# Oryctolagus cuniculus LOC100353185 (Aldo_ket_red domain-containing protein) [G1T7S1]

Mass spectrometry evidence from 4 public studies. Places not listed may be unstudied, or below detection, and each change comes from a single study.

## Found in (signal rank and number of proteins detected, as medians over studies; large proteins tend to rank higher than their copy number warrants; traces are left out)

* liver (Oryctolagus cuniculus with Rabbit haemorrhagic disease virus): rank 140 of 1200 (1 study)
* liver: rank 160 of 800 (3 studies, 150 to 170)
* heart left ventricle: rank 1700 of 4300 (1 study)